## Cocaine- and amphetamine-regulated transcript protein (CARTPT), Macaca mulatta

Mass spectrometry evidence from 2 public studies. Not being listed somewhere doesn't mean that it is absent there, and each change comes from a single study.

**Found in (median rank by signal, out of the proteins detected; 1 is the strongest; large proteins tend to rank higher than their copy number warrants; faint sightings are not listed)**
  cerebrospinal fluid | no. 350 of 750 (1 study)
  duodenum | no. 3200 of 5900 (1 study)
  ileocecum | no. 3000 of 5300 (1 study)
  hypothalamus | no. 3600 of 6100 (1 study)
  adrenal gland | no. 3900 of 7100 (1 study)
  stomach | no. 3900 of 6600 (1 study)